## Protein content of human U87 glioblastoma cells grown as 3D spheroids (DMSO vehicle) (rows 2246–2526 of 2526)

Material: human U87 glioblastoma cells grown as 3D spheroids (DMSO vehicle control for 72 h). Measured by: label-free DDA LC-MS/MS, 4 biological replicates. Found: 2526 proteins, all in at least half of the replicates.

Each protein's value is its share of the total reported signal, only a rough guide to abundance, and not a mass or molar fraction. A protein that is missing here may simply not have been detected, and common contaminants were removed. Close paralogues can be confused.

| Gene name | Protein | Abundance (ppm) | Seen in |
| --- | --- | --- | --- |
| ACBD5 | Acyl-CoA-binding domain-containing protein 5 | 4.6 | 2/4 |
| CHMP3 | Charged multivesicular body protein 3 | 4.6 | 3/4 |
| SMC4 | Structural maintenance of chromosomes protein 4 | 4.6 | 4/4 |
| FBXO22 | F-box only protein 22 | 4.6 | 4/4 |
| AIFM2 | Ferroptosis suppressor protein 1 | 4.6 | 4/4 |
| CLSTN1 | Calsyntenin-1 | 4.6 | 4/4 |
| VCAN | Versican core protein | 4.5 | 2/4 |
| CYFIP2 | Cytoplasmic FMR1-interacting protein 2 | 4.5 | 4/4 |
| NIPSNAP3A | Protein NipSnap homolog 3A | 4.5 | 3/4 |
| HTATSF1 | 17S U2 SnRNP complex component HTATSF1 | 4.5 | 4/4 |
| PHF5A | PHD finger-like domain-containing protein 5A | 4.5 | 4/4 |
| TUBB2A | Tubulin beta-2A chain | 4.5 | 3/4 |
| UCKL1 | Uridine-cytidine kinase-like 1 | 4.5 | 4/4 |
| STBD1 | Starch-binding domain-containing protein 1 | 4.5 | 3/4 |
| PRKAG1 | 5'-AMP-activated protein kinase subunit gamma-1 | 4.4 | 4/4 |
| PLBD2 | Putative phospholipase B-like 2 | 4.4 | 4/4 |
| PCBP2 | Poly(rC)-binding protein 2 | 4.4 | 3/4 |
| PLXNB2 | Plexin-B2 | 4.4 | 3/4 |
| RFC5 | Replication factor C subunit 5 | 4.3 | 4/4 |
| RANGAP1 | Ran GTPase-activating protein 1 | 4.3 | 4/4 |
| AACS | Acetoacetyl-CoA synthetase | 4.3 | 4/4 |
| TBL1XR1 | F-box-like/WD repeat-containing protein TBL1XR1 | 4.3 | 4/4 |
| GLRX | Glutaredoxin-1 | 4.3 | 2/4 |
| AVL9 | Late secretory pathway protein AVL9 homolog | 4.2 | 4/4 |
| PPA1 | Inorganic pyrophosphatase | 4.2 | 3/4 |
| OTULIN | Ubiquitin thioesterase otulin | 4.2 | 2/4 |
| SBF1 | Myotubularin-related protein 5 | 4.2 | 3/4 |
| ATG16L1 | Autophagy-related protein 16-1 | 4.1 | 4/4 |
| TXLNG | Gamma-taxilin | 4.1 | 3/4 |
| NIPBL | Nipped-B-like protein | 4.1 | 3/4 |
| DYNC1LI1 | Cytoplasmic dynein 1 light intermediate chain 1 | 4.1 | 4/4 |
| POLR1A | DNA-directed RNA polymerase I subunit RPA1 | 4.1 | 3/4 |
| NFKB2 | Nuclear factor NF-kappa-B p100 subunit | 4.1 | 4/4 |
| CTSC | Dipeptidyl peptidase 1 | 4 | 3/4 |
| SDF2 | Stromal cell-derived factor 2 | 4 | 4/4 |
| MRPS23 | Small ribosomal subunit protein mS23 | 4 | 4/4 |
| DGKA | Diacylglycerol kinase alpha | 4 | 3/4 |
| EEF1E1 | Eukaryotic translation elongation factor 1 epsilon-1 | 4 | 4/4 |
| COG6 | Conserved oligomeric Golgi complex subunit 6 | 4 | 4/4 |
| MTIF2 | Translation initiation factor IF-2, mitochondrial | 4 | 4/4 |
| GPR108 | Protein GPR108 | 4 | 3/4 |
| EEA1 | Early endosome antigen 1 | 4 | 4/4 |
| IMP3 | U3 small nucleolar ribonucleoprotein protein IMP3 | 4 | 4/4 |
| GTF2F1 | General transcription factor IIF subunit 1 | 4 | 4/4 |
| DNAJC10 | DnaJ homolog subfamily C member 10 | 3.9 | 4/4 |
| PNPLA2 | Patatin-like phospholipase domain-containing protein 2 | 3.9 | 4/4 |
| NDUFA12 | NADH dehydrogenase [ubiquinone] 1 alpha subcomplex subunit 12 | 3.9 | 4/4 |
| HAS1 | Hyaluronan synthase 1 | 3.9 | 4/4 |
| TWF2 | Twinfilin-2 | 3.9 | 4/4 |
| SLC12A4 | Solute carrier family 12 member 4 | 3.9 | 4/4 |
| ATG3 | Ubiquitin-like-conjugating enzyme ATG3 | 3.9 | 3/4 |
| IDI1 | Isopentenyl-diphosphate Delta-isomerase 1 | 3.8 | 4/4 |
| NDUFA10 | NADH dehydrogenase [ubiquinone] 1 alpha subcomplex subunit 10, mitochondrial | 3.8 | 4/4 |
| BOP1 | Ribosome biogenesis protein BOP1 | 3.8 | 3/4 |
| CERT1 | Ceramide transfer protein | 3.7 | 4/4 |
| PPP2R5A | Serine/threonine-protein phosphatase 2A 56 kDa regulatory subunit alpha isoform | 3.7 | 2/4 |
| GTF2H2 | General transcription factor IIH subunit 2 | 3.7 | 3/4 |
| AKR1A1 | Aldo-keto reductase family 1 member A1 | 3.7 | 4/4 |
| COPS5 | COP9 signalosome complex subunit 5 | 3.7 | 4/4 |
| ADGRE5 | Adhesion G protein-coupled receptor E5 | 3.7 | 2/4 |
| BUD31 | Protein BUD31 homolog | 3.6 | 3/4 |
| IL1B | Interleukin-1 beta | 3.6 | 2/4 |
| GLO1 | Lactoylglutathione lyase | 3.6 | 4/4 |
| DBI | Acyl-CoA-binding protein | 3.6 | 4/4 |
| NOL6 | Nucleolar protein 6 | 3.6 | 2/4 |
| MRPL39 | Large ribosomal subunit protein mL39 | 3.6 | 3/4 |
| BIRC6 | Dual E2 ubiquitin-conjugating enzyme/E3 ubiquitin-protein ligase BIRC6 | 3.6 | 4/4 |
| CAMK1D | Calcium/calmodulin-dependent protein kinase type 1D | 3.6 | 4/4 |
| SEC14L2 | SEC14-like protein 2 | 3.6 | 4/4 |
| ENSA | Alpha-endosulfine | 3.5 | 4/4 |
| TST | Thiosulfate sulfurtransferase | 3.5 | 4/4 |
| CHORDC1 | Cysteine and histidine-rich domain-containing protein 1 | 3.5 | 3/4 |
| LASP1 | LIM and SH3 domain protein 1 | 3.5 | 4/4 |
| CHMP5 | Charged multivesicular body protein 5 | 3.5 | 3/4 |
| MRPL28 | Large ribosomal subunit protein bL28m | 3.5 | 3/4 |
| ARL4C | ADP-ribosylation factor-like protein 4C | 3.5 | 3/4 |
| FAM136A | Protein FAM136A | 3.5 | 4/4 |
| NUP210 | Nuclear pore membrane glycoprotein 210 | 3.5 | 4/4 |
| EIF3F | Eukaryotic translation initiation factor 3 subunit F | 3.4 | 2/4 |
| ATXN10 | Ataxin-10 | 3.4 | 3/4 |
| TXNL1 | Thioredoxin-like protein 1 | 3.4 | 4/4 |
| AGPS | Alkyldihydroxyacetonephosphate synthase, peroxisomal | 3.4 | 3/4 |
| ATXN2L | Ataxin-2-like protein | 3.4 | 4/4 |
| DDX17 | Probable ATP-dependent RNA helicase DDX17 | 3.3 | 4/4 |
| SNRNP40 | U5 small nuclear ribonucleoprotein 40 kDa protein | 3.3 | 3/4 |
| HSPBP1 | Hsp70-binding protein 1 | 3.3 | 4/4 |
| EOGT | EGF domain-specific O-linked N-acetylglucosamine transferase | 3.3 | 4/4 |
| DEGS1 | Sphingolipid delta(4)-desaturase DES1 | 3.3 | 4/4 |
| LANCL2 | LanC-like protein 2 | 3.3 | 3/4 |
| TPP1 | Tripeptidyl-peptidase 1 | 3.3 | 3/4 |
| GTF3C3 | General transcription factor 3C polypeptide 3 | 3.3 | 4/4 |
| OAS3 | 2'-5'-oligoadenylate synthase 3 | 3.2 | 4/4 |
| PDCD10 | Programmed cell death protein 10 | 3.2 | 3/4 |
| MICU1 | Calcium uptake protein 1, mitochondrial | 3.2 | 3/4 |
| GPX1 | Glutathione peroxidase 1 | 3.2 | 4/4 |
| SAFB2 | Scaffold attachment factor B2 | 3.2 | 4/4 |
| COG5 | Conserved oligomeric Golgi complex subunit 5 | 3.2 | 3/4 |
| CDK11A | Cyclin-dependent kinase 11A | 3.2 | 4/4 |
| HLTF | Helicase-like transcription factor | 3.2 | 3/4 |
| DCAF13 | DDB1- and CUL4-associated factor 13 | 3.2 | 4/4 |
| LSM6 | U6 snRNA-associated Sm-like protein LSm6 | 3.2 | 3/4 |
| SH3GLB2 | Endophilin-B2 | 3.1 | 3/4 |
| MRPL16 | Large ribosomal subunit protein uL16m | 3.1 | 4/4 |
| ERCC3 | General transcription and DNA repair factor IIH helicase/translocase subunit XPB | 3.1 | 3/4 |
| HMOX1 | Heme oxygenase 1 | 3.1 | 4/4 |
| ABCC4 | ATP-binding cassette sub-family C member 4 | 3.1 | 3/4 |
| RSRC1 | Serine/Arginine-related protein 53 | 3.1 | 4/4 |
| L1CAM | Neural cell adhesion molecule L1 | 3 | 3/4 |
| PDS5A | Sister chromatid cohesion protein PDS5 homolog A | 3 | 2/4 |
| UBE2L6 | Ubiquitin/ISG15-conjugating enzyme E2 L6 | 3 | 4/4 |
| AK3 | GTP:AMP phosphotransferase AK3, mitochondrial | 3 | 3/4 |
| CACYBP | Calcyclin-binding protein | 3 | 4/4 |
| MATN2 | Matrilin-2 | 3 | 3/4 |
| PTGES2 | Prostaglandin E synthase 2 | 3 | 2/4 |
| MRPL17 | Large ribosomal subunit protein bL17m | 3 | 4/4 |
| RPS27L | Ribosomal protein eS27-like | 3 | 3/4 |
| CISD1 | CDGSH iron-sulfur domain-containing protein 1 | 3 | 3/4 |
| KLC2 | Kinesin light chain 2 | 2.9 | 3/4 |
| VASP | Vasodilator-stimulated phosphoprotein | 2.9 | 4/4 |
| PRPF3 | U4/U6 small nuclear ribonucleoprotein Prp3 | 2.9 | 2/4 |
| IGF2BP3 | Insulin-like growth factor 2 mRNA-binding protein 3 | 2.8 | 4/4 |
| COX6B1 | Cytochrome c oxidase subunit 6B1 | 2.8 | 4/4 |
| ACAT1 | Acetyl-CoA acetyltransferase, mitochondrial | 2.8 | 3/4 |
| PARL | Presenilin-associated rhomboid-like protein, mitochondrial | 2.8 | 3/4 |
| ATP5PF | ATP synthase peripheral stalk subunit F6, mitochondrial | 2.8 | 3/4 |
| MRPL12 | Large ribosomal subunit protein bL12m | 2.8 | 4/4 |
| GALK2 | N-acetylgalactosamine kinase | 2.8 | 3/4 |
| ABHD16A | Phosphatidylserine lipase ABHD16A | 2.8 | 3/4 |
| EEF1A2 | Elongation factor 1-alpha 2 | 2.7 | 4/4 |
| SLC1A3 | Excitatory amino acid transporter 1 | 2.7 | 3/4 |
| UBA3 | NEDD8-activating enzyme E1 catalytic subunit | 2.7 | 2/4 |
| TRAPPC3 | Trafficking protein particle complex subunit 3 | 2.7 | 4/4 |
| SNW1 | SNW domain-containing protein 1 | 2.7 | 2/4 |
| LYPLA2 | Acyl-protein thioesterase 2 | 2.6 | 3/4 |
| UBR5 | E3 ubiquitin-protein ligase UBR5 | 2.6 | 3/4 |
| PACSIN2 | Protein kinase C and casein kinase substrate in neurons protein 2 | 2.6 | 2/4 |
| EPM2AIP1 | EPM2A-interacting protein 1 | 2.6 | 4/4 |
| SLC20A1 | Sodium-dependent phosphate transporter 1 | 2.6 | 3/4 |
| BRI3BP | BRI3-binding protein | 2.6 | 4/4 |
| CPNE2 | Copine-2 | 2.6 | 3/4 |
| LIMCH1 | LIM and calponin homology domains-containing protein 1 | 2.6 | 3/4 |
| CAT | Catalase | 2.6 | 4/4 |
| ALDH1A2 | Retinal dehydrogenase 2 | 2.5 | 4/4 |
| PABPC4 | Polyadenylate-binding protein 4 | 2.5 | 3/4 |
| SPG21 | Maspardin | 2.5 | 4/4 |
| GTF3C5 | General transcription factor 3C polypeptide 5 | 2.5 | 4/4 |
| BABAM2 | BRISC and BRCA1-A complex member 2 | 2.4 | 3/4 |
| CDK2 | Cyclin-dependent kinase 2 | 2.4 | 3/4 |
| LGALS3 | Galectin-3 | 2.4 | 3/4 |
| SNRPD3 | Small nuclear ribonucleoprotein Sm D3 | 2.4 | 2/4 |
| CSF3 | Granulocyte colony-stimulating factor | 2.4 | 2/4 |
| ISOC1 | Isochorismatase domain-containing protein 1 | 2.4 | 4/4 |
| RRP1B | Ribosomal RNA processing protein 1 homolog B | 2.4 | 3/4 |
| VAV2 | Guanine nucleotide exchange factor VAV2 | 2.3 | 4/4 |
| S100P | Protein S100-P | 2.3 | 3/4 |
| PRKRA | Interferon-inducible double-stranded RNA-dependent protein kinase activator A | 2.3 | 3/4 |
| SNRPF | Small nuclear ribonucleoprotein F | 2.2 | 3/4 |
| NXF1 | Nuclear RNA export factor 1 | 2.2 | 3/4 |
| DNAJA2 | DnaJ homolog subfamily A member 2 | 2.1 | 4/4 |
| PAK2 | Serine/threonine-protein kinase PAK 2 | 2.1 | 4/4 |
| ACIN1 | Apoptotic chromatin condensation inducer in the nucleus | 2.1 | 3/4 |
| NCCRP1 | F-box only protein 50 | 2.1 | 3/4 |
| MYH11 | Myosin-11 | 2.1 | 4/4 |
| TBC1D5 | TBC1 domain family member 5 | 2.1 | 4/4 |
| RAD23B | UV excision repair protein RAD23 homolog B | 2.1 | 3/4 |
| PPIF | Peptidyl-prolyl cis-trans isomerase F, mitochondrial | 2 | 4/4 |
| RBM28 | RNA-binding protein 28 | 2 | 2/4 |
| TRIM47 | E3 ubiquitin-protein ligase TRIM47 | 2 | 4/4 |
| RBBP4 | Histone-binding protein RBBP4 | 2 | 3/4 |
| SPECC1 | Cytospin-B | 2 | 3/4 |
| PURB | Transcriptional regulator protein Pur-beta | 1.9 | 2/4 |
| COX15 | Heme A synthase COX15 | 1.9 | 3/4 |
| RTRAF | RNA transcription, translation and transport factor protein | 1.9 | 4/4 |
| HNRNPF | Heterogeneous nuclear ribonucleoprotein F | 1.9 | 2/4 |
| PELP1 | Proline-, glutamic acid- and leucine-rich protein 1 | 1.9 | 2/4 |
| EIF2A | Eukaryotic translation initiation factor 2A | 1.9 | 4/4 |
| VPS52 | Vacuolar protein sorting-associated protein 52 homolog | 1.8 | 2/4 |
| HNRNPH3 | Heterogeneous nuclear ribonucleoprotein H3 | 1.8 | 2/4 |
| HSD17B10 | 3-hydroxyacyl-CoA dehydrogenase type-2 | 1.8 | 4/4 |
| DHRS7B | Dehydrogenase/reductase SDR family member 7B | 1.8 | 4/4 |
| PDE3A | cGMP-inhibited 3',5'-cyclic phosphodiesterase 3A | 1.8 | 3/4 |
| NUP153 | Nuclear pore complex protein Nup153 | 1.7 | 2/4 |
| SLC44A1 | Choline transporter-like protein 1 | 1.7 | 4/4 |
| GATD3B | Glutamine amidotransferase-like class 1 domain-containing protein 3B, mitochondrial | 1.7 | 3/4 |
| VAMP5 | Vesicle-associated membrane protein 5 | 1.7 | 2/4 |
| LDLR | Low-density lipoprotein receptor | 1.6 | 2/4 |
| PMPCB | Mitochondrial-processing peptidase subunit beta | 1.6 | 3/4 |
| ABI2 | Abl interactor 2 | 1.6 | 4/4 |
| COPS4 | COP9 signalosome complex subunit 4 | 1.5 | 4/4 |
| DMD | Dystrophin | 1.5 | 2/4 |
| MRI1 | Methylthioribose-1-phosphate isomerase | 1.5 | 3/4 |
| ABCF3 | ATP-binding cassette sub-family F member 3 | 1.5 | 3/4 |
| BAG2 | BAG family molecular chaperone regulator 2 | 1.5 | 3/4 |
| HSDL2 | Hydroxysteroid dehydrogenase-like protein 2 | 1.4 | 4/4 |
| TSFM | Elongation factor Ts, mitochondrial | 1.4 | 3/4 |
| SF3B5 | Splicing factor 3B subunit 5 | 1.4 | 4/4 |
| VPS45 | Vacuolar protein sorting-associated protein 45 | 1.4 | 2/4 |
| SCP2 | Sterol carrier protein 2 | 1.4 | 3/4 |
| UBE2V2 | Ubiquitin-conjugating enzyme E2 variant 2 | 1.4 | 4/4 |
| CTNND1 | Catenin delta-1 | 1.4 | 4/4 |
| DCTN2 | Dynactin subunit 2 | 1.4 | 2/4 |
| ABCD3 | ATP-binding cassette sub-family D member 3 | 1.3 | 2/4 |
| TMBIM6 | Bax inhibitor 1 | 1.3 | 4/4 |
| UBE2L3 | Ubiquitin-conjugating enzyme E2 L3 | 1.3 | 2/4 |
| EHD4 | EH domain-containing protein 4 | 1.3 | 2/4 |
| ABCF1 | ATP-binding cassette sub-family F member 1 | 1.3 | 2/4 |
| MDN1 | Midasin | 1.2 | 4/4 |
| SNU13 | NHP2-like protein 1 | 1.2 | 3/4 |
| RTF1 | RNA polymerase-associated protein RTF1 homolog | 1.2 | 3/4 |
| ACTL6A | Actin-like protein 6A | 1.2 | 2/4 |
| MAP7 | Ensconsin | 1.1 | 3/4 |
| PNPT1 | Polyribonucleotide nucleotidyltransferase 1, mitochondrial | 1.1 | 2/4 |
| PCNP | PEST proteolytic signal-containing nuclear protein | 1.1 | 2/4 |
| FH | Fumarate hydratase, mitochondrial | 1.1 | 4/4 |
| MRPL20 | Large ribosomal subunit protein bL20m | 1.1 | 2/4 |
| PPP1R12A | Protein phosphatase 1 regulatory subunit 12A | 1 | 2/4 |
| PSMB8 | Proteasome subunit beta type-8 | 1 | 3/4 |
| GSR | Glutathione reductase, mitochondrial | 1 | 3/4 |
| AHCTF1 | Protein ELYS | 1 | 2/4 |
| PIP4K2C | Phosphatidylinositol 5-phosphate 4-kinase type-2 gamma | 1 | 3/4 |
| PSMA1 | Proteasome subunit alpha type-1 | 0.99 | 2/4 |
| VPS4B | Vacuolar protein sorting-associated protein 4B | 0.95 | 2/4 |
| PPAT | Amidophosphoribosyltransferase | 0.95 | 2/4 |
| AURKA | Aurora kinase A | 0.95 | 2/4 |
| PDAP1 | 28 kDa heat- and acid-stable phosphoprotein | 0.95 | 2/4 |
| P0DOX6 | Immunoglobulin mu heavy chain | 0.94 | 2/4 |
| PAAF1 | Proteasomal ATPase-associated factor 1 | 0.93 | 2/4 |
| EPB41L2 | Band 4.1-like protein 2 | 0.93 | 2/4 |
| PCBD1 | Pterin-4-alpha-carbinolamine dehydratase | 0.89 | 2/4 |
| MAT2B | Methionine adenosyltransferase 2 subunit beta | 0.85 | 2/4 |
| TUBG1 | Tubulin gamma-1 chain | 0.84 | 2/4 |
| SRSF11 | Serine/arginine-rich splicing factor 11 | 0.84 | 2/4 |
| AK1 | Adenylate kinase isoenzyme 1 | 0.83 | 3/4 |
| PRDX5 | Peroxiredoxin-5, mitochondrial | 0.82 | 2/4 |
| OXSR1 | Serine/threonine-protein kinase OSR1 | 0.81 | 2/4 |
| XPO5 | Exportin-5 | 0.75 | 2/4 |
| ACAT2 | Acetyl-CoA acetyltransferase, cytosolic | 0.74 | 2/4 |
| NCBP2 | Nuclear cap-binding protein subunit 2 | 0.74 | 2/4 |
| VPS16 | Vacuolar protein sorting-associated protein 16 homolog | 0.73 | 2/4 |
| HNRNPD | Heterogeneous nuclear ribonucleoprotein D0 | 0.72 | 3/4 |
| ETFA | Electron transfer flavoprotein subunit alpha, mitochondrial | 0.72 | 2/4 |
| SEPTIN9 | Septin-9 | 0.72 | 2/4 |
| TOR1AIP1 | Torsin-1A-interacting protein 1 | 0.72 | 3/4 |
| PLAA | Phospholipase A-2-activating protein | 0.71 | 2/4 |
| COX5A | Cytochrome c oxidase subunit 5A, mitochondrial | 0.71 | 3/4 |
| MYDGF | Myeloid-derived growth factor | 0.67 | 2/4 |
| SLC4A2 | Anion exchange protein 2 | 0.67 | 2/4 |
| CLPB | Mitochondrial disaggregase | 0.66 | 2/4 |
| ELOB | Elongin-B | 0.64 | 2/4 |
| NDUFB9 | NADH dehydrogenase [ubiquinone] 1 beta subcomplex subunit 9 | 0.63 | 2/4 |
| SNRPB | Small nuclear ribonucleoprotein-associated proteins B and B' | 0.62 | 2/4 |
| SAP18 | Histone deacetylase complex subunit SAP18 | 0.62 | 2/4 |
| SRSF1 | Serine/arginine-rich splicing factor 1 | 0.61 | 2/4 |
| TMEM38B | Trimeric intracellular cation channel type B | 0.61 | 2/4 |
| UCK2 | Uridine-cytidine kinase 2 | 0.6 | 2/4 |
| POSTN | Periostin | 0.59 | 2/4 |
| TNKS1BP1 | 182 kDa tankyrase-1-binding protein | 0.59 | 2/4 |
| DSTN | Destrin | 0.58 | 2/4 |
| PGM2 | Phosphopentomutase | 0.57 | 2/4 |
| RBM12 | RNA-binding protein 12 | 0.55 | 2/4 |
| STAMBP | STAM-binding protein | 0.55 | 2/4 |
| CIR1 | Corepressor interacting with RBPJ 1 | 0.54 | 2/4 |
| NUDCD2 | NudC domain-containing protein 2 | 0.54 | 2/4 |
| POLD1 | DNA polymerase delta catalytic subunit | 0.51 | 2/4 |
| LSM4 | U6 snRNA-associated Sm-like protein LSm4 | 0.48 | 3/4 |
| ECI1 | Enoyl-CoA delta isomerase 1, mitochondrial | 0.46 | 2/4 |
| DAP | Death-associated protein 1 | 0.45 | 2/4 |
| TKFC | Triokinase/FMN cyclase | 0.44 | 2/4 |
| BANF1 | Barrier-to-autointegration factor | 0.43 | 2/4 |
| TES | Testin | 0.4 | 2/4 |
| FUS | RNA-binding protein FUS | 0.39 | 2/4 |
| DNTTIP2 | Deoxynucleotidyltransferase terminal-interacting protein 2 | 0.39 | 2/4 |
| SARNP | SAP domain-containing ribonucleoprotein | 0.37 | 2/4 |
| TMED4 | Transmembrane emp24 domain-containing protein 4 | 0.33 | 2/4 |
| RBM15 | RNA-binding protein 15 | 0.32 | 2/4 |
| GALK1 | Galactokinase | 0.31 | 2/4 |
| LIG3 | DNA ligase 3 | 0.3 | 2/4 |
| SLC25A10 | Mitochondrial dicarboxylate carrier | 0.3 | 2/4 |
| MYO1G | Unconventional myosin-Ig | 0.29 | 2/4 |
| HTATIP2 | Protein HTATIP2 | 0.2 | 2/4 |
| RAD21 | Double-strand-break repair protein rad21 homolog | 0.1 | 2/4 |